# snx18a (Sorting nexin), Danio rerio [A5PMM5]

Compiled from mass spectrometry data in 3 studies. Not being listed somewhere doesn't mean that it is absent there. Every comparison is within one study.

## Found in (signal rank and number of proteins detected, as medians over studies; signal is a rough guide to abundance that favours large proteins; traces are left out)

PAC2 cells	#3500 of 6400 (1 study)
sperm	#3300 of 4700 (1 study)
larval trunk	#4300 of 6800 (1 study)

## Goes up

day 28 (late stationary phase) vs day 4 (early exponential phase), in zebrafish PAC2 embryonic cell line cultured cells: 1.6x (n=3)